Chlorocebus sabaeus Signal transducer and activator of transcription (STAT1)

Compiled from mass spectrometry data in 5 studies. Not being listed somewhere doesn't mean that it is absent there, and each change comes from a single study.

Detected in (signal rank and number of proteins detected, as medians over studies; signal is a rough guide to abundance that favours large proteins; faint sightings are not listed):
• Vero E6 cells: #150 of 5100 (2 studies, 96 to 210)
• COS-7 cells: #210 of 7900 (1 study)
• Vero E6 cells (Chlorocebus sabaeus with Severe acute respiratory syndrome coronavirus 2): #140 of 2900 (4 studies, 66 to 260)